# Morn5 (MORN repeat-containing protein 5) in Mus musculus

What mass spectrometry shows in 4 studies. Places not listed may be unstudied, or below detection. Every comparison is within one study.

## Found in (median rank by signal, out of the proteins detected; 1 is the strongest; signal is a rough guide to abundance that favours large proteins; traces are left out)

  sperm  rank 2200 of 4600 (2 studies, 2100 to 2400)
  round spermatids  rank 3400 of 5200 (1 study)

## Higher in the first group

  early diplotene vs late pachytene spermatocytes — sorted male germ cells from mouse testis — 1.6-fold (n=3)